Free carnitine and acylcarnitines in serum from human control patients without pancreatic cancer

Serum was collected from control patients through a tissue bank that draws on people undergoing abdominal surgery. It serves as the non-cancer reference in a study of pancreatic cancer cachexia, a syndrome of involuntary muscle and fat loss. Acylcarnitines are fatty acids esterified to carnitine so they can be carried into mitochondria for oxidation, and their blood levels reflect fatty acid and branched-chain amino acid breakdown. A targeted LC-MS/MS panel measured free carnitine and acylcarnitines from acetyl (C2) up to stearoyl (C18).

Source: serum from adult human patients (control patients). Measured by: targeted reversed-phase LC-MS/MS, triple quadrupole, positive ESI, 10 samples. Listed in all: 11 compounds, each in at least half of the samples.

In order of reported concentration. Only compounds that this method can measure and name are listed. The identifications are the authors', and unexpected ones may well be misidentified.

rank	metabolite
1	Carnitine
2	CAR 2:0
3	CAR 3:0
4	CAR 18:1
5	CAR 16:0
6	CAR 4:0
7	CAR 8:0
8	CAR 5:0
9	CAR 18:0
10	CAR 12:0
11	CAR 14:0

Free carnitine and acetylcarnitine (CAR 2:0) are far above every other species, as expected in normal circulating blood. Propionylcarnitine (CAR 3:0), which comes from branched-chain amino acid and odd-chain catabolism, is the next highest. Among the long-chain esters, oleoylcarnitine (CAR 18:1) and palmitoylcarnitine (CAR 16:0) exceed the medium-chain species.